ABCF1 ATP binding cassette subfamily F member 1 in Chlorocebus sabaeus

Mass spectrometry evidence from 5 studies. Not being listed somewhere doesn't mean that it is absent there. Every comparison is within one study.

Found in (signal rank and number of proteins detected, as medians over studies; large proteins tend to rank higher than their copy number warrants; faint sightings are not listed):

COS-7 cells | no. 730 of 7900 (1 study)
Vero E6 cells (Chlorocebus sabaeus with Severe acute respiratory syndrome coronavirus 2) | no. 800 of 4300 (4 studies, 150 to 1500)
Vero E6 cells | no. 900 of 5100 (2 studies, 130 to 1700)